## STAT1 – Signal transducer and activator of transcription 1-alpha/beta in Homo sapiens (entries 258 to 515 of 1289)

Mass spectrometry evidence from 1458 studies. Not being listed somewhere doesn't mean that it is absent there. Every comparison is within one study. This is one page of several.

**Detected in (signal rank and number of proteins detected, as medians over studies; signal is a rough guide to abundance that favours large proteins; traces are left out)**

- HEL92.1.7 cells — no. 680 of 5800 (1 study)
- U2OS cells — no. 630 of 5000 (19 studies, middle half 450 to 920)
- chronic lymphocytic leukemia cells — no. 560 of 3800 (3 studies, 460 to 1200)
- Hs68 cells — no. 310 of 1200 (1 study)
- HK-2 cells — no. 610 of 4600 (2 studies, 300 to 930)
- TIG-3 cells — no. 740 of 6700 (1 study)
- endothelial colony forming cells — no. 830 of 8300 (1 study)
- HT-29 cells — no. 770 of 7100 (6 studies, 610 to 1900)
- lung — no. 530 of 3400 (9 studies, middle half 410 to 850)
- SiHa cells (Homo sapiens with Human papillomavirus type 16) — no. 580 of 3900 (1 study)
- pancreatic ductal adenocarcinoma xenograft (Homo sapiens with Mus musculus) — no. 490 of 2800 (1 study)
- stem cell-derived cerebral organoids — no. 690 of 5600 (1 study)
- melanoma tumor — no. 480 of 2700 (1 study)
- HGEK-16 gingival keratinocytes (Homo sapiens with Aggregatibacter actinomycetemcomitans) — no. 540 of 3300 (1 study)
- HaCaT cells (Homo sapiens with Human alphaherpesvirus 1) — no. 710 of 5800 (1 study)
- MDA-MB-231-LM2 cells — no. 700 of 5600 (1 study)
- HGEK-16 gingival keratinocytes (Homo sapiens with Aggregatibacter aphrophilus with Aggregatibacter actinomycetemcomitans) — no. 540 of 3300 (1 study)
- Mono-Mac-6 cells — no. 720 of 6000 (1 study)
- VM-Cub-1 cells — no. 460 of 2400 (1 study)
- Ewing sarcoma xenograft tumors (Homo sapiens with Mus musculus) — no. 720 of 5600 (1 study)
- RCC4 cells — no. 760 of 6300 (1 study)
- EA.hy926 cells — no. 860 of 7900 (2 studies, 720 to 990)
- esophagus — no. 560 of 3400 (5 studies, 370 to 1400)
- DAOY cells — no. 750 of 5900 (2 studies, 730 to 760)
- bone marrow plasma cells — no. 680 of 4900 (2 studies, 180 to 1200)
- PC-3 cells — no. 780 of 6400 (9 studies, middle half 570 to 860)
- HGEK-16 gingival keratinocytes — no. 540 of 3100 (1 study)
- pancreatic cancer cells — no. 830 of 7000 (2 studies, 690 to 960)
- liver endothelial cells — no. 910 of 8400 (1 study)
- pelvis bone marrow — no. 730 of 5500 (1 study)
- glomerulus — no. 420 of 1800 (4 studies, 340 to 680)
- DLD-1 cells — no. 640 of 4200 (8 studies, middle half 500 to 870)
- patient-derived tumoroids — no. 810 of 6600 (1 study)
- cultured cancer cells — no. 910 of 8300 (1 study)
- iPSC-derived microglia — no. 690 of 4800 (4 studies, 510 to 1600)
- hTERT RPE-1 cells — no. 840 of 7100 (3 studies, 510 to 1100)
- HFF-1 cells — no. 680 of 4700 (4 studies, 450 to 730)
- MM6 cells — no. 780 of 5900 (1 study)
- SW480 and SW620 cells — no. 610 of 3700 (1 study)
- ML-2 cells — no. 770 of 5800 (1 study)
- synovial membrane — no. 840 of 7000 (1 study)
- testis — no. 630 of 3900 (2 studies, 520 to 750)
- monocytes — no. 550 of 2900 (4 studies, 280 to 820)
- Huh1 cells — no. 790 of 5900 (2 studies, 620 to 960)
- SNU-C5 cells (Homo sapiens with Escherichia coli) — no. 990 of 9100 (1 study)
- honeycomb cyst airway — no. 620 of 3500 (1 study)
- ERα-CALUX cells — no. 720 of 4700 (1 study)
- SiHa cells — no. 400 of 1400 (1 study)
- SUM159PT cells — no. 790 of 5600 (5 studies, 440 to 1600)
- intermediate monocytes — no. 680 of 4100 (1 study)
- ileum — no. 640 of 3500 (1 study)
- liver metastasis — no. 900 of 7000 (1 study)
- THP-1 cells — no. 710 of 4400 (20 studies, middle half 360 to 930)
- Merkel cell carcinoma xenograft tumor (Homo sapiens with Mus musculus) — no. 1100 of 11000 (1 study)
- UM-UC-3 cells — no. 690 of 4100 (2 studies, 330 to 1000)
- HPAC cells — no. 530 of 2400 (3 studies, 340 to 540)
- gastric tumor tissue immune cells — no. 440 of 1600 (1 study)
- Panc-1 cells — no. 790 of 5300 (7 studies, 670 to 1300)
- NCI-H1568 cells — no. 920 of 7200 (1 study)
- pelvis — no. 800 of 5400 (1 study)
- HUVEC — no. 850 of 6000 (7 studies, 240 to 1500)
- MCF7 cells — no. 740 of 4600 (33 studies, middle half 440 to 1100)
- thyroid gland — no. 690 of 4000 (3 studies, 590 to 880)
- SK-N-SH cells (Homo sapiens with West Nile virus) — no. 620 of 3200 (1 study)
- SNU-C5 cells — no. 980 of 8000 (1 study)
- MNT-1 cells — no. 840 of 5800 (2 studies, 660 to 1000)
- vertebra — no. 840 of 5700 (1 study)
- NCI-H1650 cells — no. 640 of 3300 (1 study)
- skin organoid epidermis — no. 930 of 7100 (1 study)
- esophageal epithelium — no. 560 of 2500 (1 study)
- DU145 cells — no. 880 of 6200 (2 studies, 720 to 1000)
- T47D cells — no. 740 of 4300 (8 studies, middle half 700 to 990)
- SW480 cells — no. 940 of 6900 (7 studies, 510 to 2100)
- NCI-H1975 cells — no. 840 of 5500 (2 studies, 350 to 1300)
- EGI-1 cells — no. 860 of 5800 (1 study)
- HBEC3-KT cells — no. 770 of 4600 (1 study)
- NCM460 cells — no. 420 of 1300 (1 study)
- adrenal gland — no. 900 of 6300 (3 studies, 860 to 1700)
- gingival crevicular fluid (Homo sapiens with microbial community) — no. 560 of 2500 (1 study)
- U-87 MG cells — no. 820 of 5200 (4 studies, 650 to 1100)
- iPSC-derived endothelial cells — no. 940 of 6700 (1 study)
- NT2-D1 cells — no. 790 of 4800 (1 study)
- urinary bladder — no. 630 of 3100 (2 studies, 230 to 1000)
- adipocytes — no. 700 of 3700 (2 studies, 310 to 1100)
- H292 cells — no. 470 of 1700 (1 study)
- tumor-associated macrophages — no. 790 of 4700 (2 studies, 60 to 1500)
- umbilical vein endothelial cells — no. 740 of 4100 (6 studies, 530 to 1500)
- RD cells — no. 1000 of 7700 (2 studies)
- Ewing sarcoma cells — no. 990 of 7300 (1 study)
- myoblasts (Homo sapiens with Zika virus) — no. 660 of 3300 (1 study)
- COR-L24 cells — no. 1100 of 8500 (1 study)
- limbal epithelial stem cells — no. 740 of 4100 (1 study)
- mobilized peripheral blood CD34+ cells — no. 1100 of 8300 (1 study)
- colon submucosa/wall — no. 640 of 3000 (1 study)
- endometrial stromal cells — no. 420 of 1300 (1 study)
- MFM223 and MDA-MB-231 cells — no. 970 of 6900 (1 study)
- hTERT-BJ-5ta fibroblasts — no. 560 of 2300 (1 study)
- glomeruli — no. 730 of 3800 (2 studies, 500 to 950)
- NCI-H660 cells — no. 1100 of 9500 (1 study)
- HGEK-16 gingival keratinocytes (Homo sapiens with Aggregatibacter aphrophilus) — no. 680 of 3300 (1 study)
- C-33 A cells — no. 440 of 1400 (1 study)
- foreskin fibroblasts — no. 650 of 3000 (3 studies, 120 to 890)
- HEL cells — no. 880 of 5500 (1 study)
- KARPAS-45 cells — no. 690 of 3400 (1 study)
- HepAD38 cells — no. 790 of 4400 (1 study)
- AsPC-1 cells — no. 750 of 4000 (3 studies, 730 to 1200)
- SK-HEP-1 cells — no. 720 of 3600 (1 study)
- H1944 cells — no. 620 of 2700 (1 study)
- LOUCY cells — no. 720 of 3600 (1 study)
- HLE-B3 cells — no. 820 of 4600 (1 study)
- glioblastoma cells — no. 730 of 3600 (7 studies, 130 to 1800)
- gastric cancer cell lines — no. 1000 of 7500 (1 study)
- olfactory bulb — no. 670 of 3000 (2 studies, 640 to 700)
- Huh7 cells (Homo sapiens with SARS coronavirus) — no. 980 of 6500 (1 study)
- midbrain organoids — no. 970 of 6300 (1 study)
- HCC1937 cells — no. 780 of 4100 (1 study)
- cardiac endothelial cells — no. 1100 of 8400 (1 study)
- HFF-1 cells (Homo sapiens with Monkeypox virus) — no. 670 of 3000 (1 study)
- OCI-AML5 cells — no. 940 of 5900 (1 study)
- MUTZ-3 cells — no. 790 of 4200 (1 study)
- SK-MEL-2 cells — no. 990 of 6600 (1 study)
- GP2d cells — no. 960 of 6200 (1 study)
- BT-474 cells — no. 940 of 5800 (4 studies, 420 to 1400)
- NCI-H292 cells — no. 550 of 2000 (1 study)
- TT cells — no. 1100 of 8100 (1 study)
- liver sinusoidal endothelial cells — no. 1000 of 6800 (1 study)
- gastric tumor stroma — no. 490 of 1500 (1 study)
- GSC456 glioblastoma stem cells — no. 1000 of 7000 (1 study)
- SCC-25 cells — no. 710 of 3300 (1 study)
- tonsil — no. 750 of 3600 (2 studies, 730 to 770)
- bronchoalveolar lavage fluid — no. 710 of 3200 (2 studies, 660 to 770)
- SU.86.86 cells — no. 1100 of 7900 (1 study)
- adipose-derived stem cells — no. 700 of 3100 (1 study)
- IMR-90 cells — no. 1100 of 7500 (1 study)
- MIA PaCa-2 cells — no. 890 of 5000 (12 studies, middle half 650 to 1300)
- iPSC-derived myoblasts — no. 960 of 5700 (1 study)
- MOLT-4 cells — no. 950 of 5600 (2 studies, 810 to 1100)
- myoblasts — no. 660 of 2700 (2 studies, 640 to 670)
- fibroblastic foci — no. 660 of 2700 (1 study)
- iPSC-derived cardiac cells — no. 1100 of 6800 (1 study)
- lentoid bodies — no. 1200 of 8700 (1 study)
- BLM cells — no. 1100 of 7700 (1 study)
- skull bone marrow — no. 850 of 4300 (1 study)
- Huh7 cells — no. 1100 of 7000 (12 studies, middle half 920 to 1300)
- low-density neutrophils — no. 740 of 3200 (1 study)
- monocyte-derived dendritic cells — no. 600 of 2100 (1 study)
- OSU-CLL cells — no. 380 of 840 (1 study)
- PL-21 cells — no. 990 of 5700 (1 study)
- aortic endothelial cells — no. 1000 of 6100 (2 studies)
- P12-ICHIKAWA cells — no. 750 of 3300 (1 study)
- low-grade serous ovarian carcinoma cell lines — no. 960 of 5500 (1 study)
- Caco-2 cells — no. 910 of 4900 (6 studies, 180 to 1400)
- pancreatic stellate cells — no. 690 of 2800 (2 studies, 650 to 730)
- NB1 cells — no. 1200 of 8300 (2 studies, 820 to 1600)
- 293T cells (Homo sapiens with Severe acute respiratory syndrome coronavirus 2) — no. 1100 of 7600 (1 study)
- olfactory mucosa — no. 760 of 3300 (1 study)
- medulloblastoma — no. 1200 of 7700 (2 studies, 720 to 1600)
- embryoid bodies — no. 1100 of 7200 (1 study)
- trophoblast stem cells — no. 950 of 5200 (2 studies, 500 to 1400)
- HSMM-C3 cells — no. 850 of 4100 (1 study)
- NCI-H23 cells — no. 980 of 5400 (2 studies, 560 to 1400)
- induced pluripotent stem cells — no. 1100 of 7000 (20 studies, middle half 950 to 1500)
- SK-MEL-147 cells — no. 1200 of 8000 (1 study)
- HaCaT cells — no. 930 of 4900 (6 studies, 650 to 1400)
- metastatic tumor — no. 610 of 2100 (1 study)
- Huh7 cells (Homo sapiens with MERS coronavirus) — no. 1100 of 6900 (1 study)
- gastric tumor tissue — no. 520 of 1500 (1 study)
- C-28/I2 cells — no. 830 of 3800 (1 study)
- PEER cells — no. 780 of 3400 (1 study)
- kidney — no. 810 of 3600 (6 studies, 550 to 1300)
- LPS141 cells — no. 1100 of 6600 (1 study)
- MEG-01 cells — no. 1200 of 7300 (2 studies, 920 to 1400)
- testicular peritubular cells — no. 680 of 2600 (2 studies, 620 to 750)
- luminal progenitor cells — no. 1000 of 5800 (1 study)
- prefrontal cortex — no. 1300 of 8500 (1 study)
- liver — no. 930 of 4700 (21 studies, middle half 620 to 1200)
- SKM-1 cells — no. 1100 of 6000 (1 study)
- cancer cell lines — no. 1200 of 6900 (2 studies, 560 to 1700)
- myotubes — no. 700 of 2500 (3 studies, 330 to 1000)
- stem cell-derived cardiomyocyte aggregates — no. 870 of 4000 (1 study)
- cytotrophoblast progenitor cells — no. 750 of 2900 (1 study)
- ALL-SIL cells — no. 800 of 3300 (1 study)
- A1847 cells — no. 920 of 4400 (1 study)
- RPTEC/TERT1 cells — no. 720 of 2700 (1 study)
- retinal pigment epithelium — no. 1200 of 7100 (1 study)
- Patu-T cells — no. 740 of 2800 (1 study)
- tear fluid — no. 730 of 2700 (6 studies, 260 to 1200)
- brown adipocytes — no. 780 of 3100 (1 study)
- MV4-11 cells — no. 1200 of 6700 (5 studies, 780 to 1500)
- aortic valve — no. 870 of 3800 (1 study)
- T-ALL cells — no. 1200 of 7500 (1 study)
- PLB-985 cells — no. 1100 of 5900 (1 study)
- amnion — no. 660 of 2100 (1 study)
- small airway — no. 730 of 2600 (1 study)
- distal colon — no. 560 of 1600 (1 study)
- HL-60 cells — no. 1000 of 5400 (5 studies, 760 to 2300)
- OE33 cells — no. 970 of 4600 (2 studies, 690 to 1200)
- PC-3 and PC-3M cells — no. 740 of 2600 (1 study)
- MDA-MB-415 cells — no. 920 of 4000 (1 study)
- kidney tubulointerstitium — no. 1200 of 6800 (1 study)
- H1792 cells — no. 780 of 2900 (1 study)
- articular chondrocytes — no. 910 of 4000 (2 studies, 270 to 1600)
- UT-7 cells — no. 1100 of 5900 (1 study)
- CHP-212 cells — no. 630 of 1900 (1 study)
- iPSC-derived retinal pigment epithelium — no. 1300 of 7600 (1 study)
- H1299 cells — no. 1200 of 7300 (3 studies, 630 to 1500)
- liver microtissues — no. 530 of 1300 (1 study)
- U251 cells — no. 1100 of 5400 (3 studies, 780 to 1100)
- U937 cells — no. 1100 of 5400 (6 studies, 800 to 3000)
- RERF-LC-KJ cells — no. 830 of 3300 (1 study)
- D283 Med cells — no. 1400 of 9600 (1 study)
- KM12L4a cells — no. 1100 of 5600 (1 study)
- prostate cancer cells — no. 1200 of 7100 (3 studies, 870 to 2100)
- naive B cells — no. 850 of 3300 (2 studies, 580 to 1100)
- JSQ-3 cells — no. 840 of 3300 (1 study)
- HepG2 cells — no. 1200 of 6000 (20 studies, middle half 910 to 1300)
- ES-2 cells — no. 1000 of 4800 (1 study)
- MOLT-16 cells — no. 860 of 3400 (1 study)
- paraganglioma — no. 880 of 3500 (1 study)
- bronchial epithelial cells (Homo sapiens with Severe acute respiratory syndrome coronavirus 2) — no. 1100 of 5400 (1 study)
- HCT116 cells — no. 1100 of 5100 (32 studies, middle half 830 to 1300)
- Ishikawa cells — no. 1100 of 5400 (2 studies, 710 to 1500)
- bile duct — no. 1000 of 4600 (1 study)
- A431 cells — no. 1200 of 6200 (4 studies, 980 to 1900)
- KMS-34 cells — no. 1000 of 4700 (1 study)
- MOLM-13 cells — no. 1100 of 4800 (4 studies, 780 to 1400)
- iPSC-derived cardiomyocytes — no. 1000 of 4600 (8 studies, middle half 900 to 1500)
- blood outgrowth endothelial cells — no. 1400 of 8300 (1 study)
- bronchial epithelial cells (Homo sapiens with Severe acute respiratory syndrome-related coronavirus) — no. 1100 of 5400 (1 study)
- epithelium overlying fibroblastic foci — no. 760 of 2500 (1 study)
- brainstem — no. 970 of 4000 (1 study)
- embryonic stem cells — no. 1300 of 7200 (5 studies, 640 to 2000)
- OCI-AML3 cells — no. 1000 of 4300 (3 studies, 1000 to 1400)
- OVSAHO cells — no. 1100 of 5000 (1 study)
- BT12 cells — no. 750 of 2400 (1 study)
- A375 cells — no. 1200 of 5800 (13 studies, middle half 850 to 1400)
- granulosa cells — no. 980 of 4000 (4 studies, 890 to 1300)
- kidney endothelial cells — no. 1400 of 8500 (1 study)
- peripheral blood leukemia cells — no. 1200 of 5600 (3 studies, 890 to 1300)
- carotid artery — no. 720 of 2200 (1 study)
- H9 embryonic stem cells — no. 1100 of 4600 (1 study)
- 451Lu cells — no. 980 of 4000 (1 study)
- menstrual blood-derived mesenchymal stem cells — no. 560 of 1300 (1 study)
- BEAS-2B cells — no. 1100 of 5100 (2 studies, 660 to 1600)
- kidney cortex — no. 880 of 3100 (3 studies, 340 to 1100)
- UPMD2 cells — no. 880 of 3200 (1 study)
- AML cells — no. 1200 of 5800 (4 studies, 620 to 1400)
- NCI-H2030 cells — no. 1200 of 5600 (2 studies, 880 to 1500)
- MDA-MB-231 cells — no. 1100 of 4700 (35 studies, middle half 800 to 1400)
- iPSC-derived neural stem cells (Homo sapiens with Dengue virus) — no. 610 of 1500 (1 study)
- ARPE-19 cells — no. 1300 of 6600 (2 studies, 1200 to 1400)
- primary hepatocytes — no. 1200 of 5400 (2 studies, 900 to 1400)
- SW1463 cells — no. 1500 of 8600 (1 study)
- brain endothelial cells — no. 1500 of 8500 (1 study)
- appendix — no. 720 of 2000 (1 study)
- glioblastoma stem cells — no. 860 of 2900 (2 studies, 500 to 1200)
- CCRF-CEM cells — no. 960 of 3600 (1 study)
- HT-1080 cells — no. 1100 of 5000 (5 studies, 860 to 1700)